PP_1204 (Lipoprotein) in Pseudomonas putida

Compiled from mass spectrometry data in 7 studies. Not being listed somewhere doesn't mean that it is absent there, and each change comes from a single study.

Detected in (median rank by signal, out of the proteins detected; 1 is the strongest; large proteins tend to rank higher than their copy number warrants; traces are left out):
- cultured cells [#1400 of 2600 (5 studies, 1300 to 2500)]

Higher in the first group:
- Pseudomonas putida KT2440 carrying an empty vector | 1 g/L isoprenol vs no isoprenol | 2.5x (n=4)
- Pseudomonas putida KT2440 cells | 0.5 uM PQQ vs DMSO, start-phase culture | 1.6x (n=4)
- Pseudomonas putida KT2440 cells | 50 uM PQQ vs DMSO, start-phase culture | 2x (n=4)

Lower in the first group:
- engineered Pseudomonas putida KT2440 strain grown in M9 minimal medium | L-malate added to D-alanine vs D-alanine alone | 2.5x (n=3)

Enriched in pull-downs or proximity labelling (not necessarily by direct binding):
- Pseudomonas putida KT2440 cells labeled in situ and enriched on streptavidin | PQQ2 probe vs native PQQ | 2.8x (n=4)